**lppL (Lipopeptide) in Pseudomonas aeruginosa**

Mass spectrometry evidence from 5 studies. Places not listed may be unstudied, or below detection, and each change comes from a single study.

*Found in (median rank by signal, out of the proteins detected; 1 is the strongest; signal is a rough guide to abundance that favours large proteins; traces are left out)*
  cultured cells — #2500 of 4100 (3 studies, 890 to 3000)

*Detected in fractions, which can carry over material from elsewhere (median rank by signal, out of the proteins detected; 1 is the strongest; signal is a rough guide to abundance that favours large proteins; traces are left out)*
  cultured cells, outer membrane — #46 of 490 (1 study)
  cultured cells, membranes — #79 of 430 (1 study)

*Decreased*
  nutrient-replete growth vs 48 h nitrogen starvation — Pseudomonas aeruginosa UCBPP-PA14 cells in MOPS minimal medium — 1.7-fold (n=4)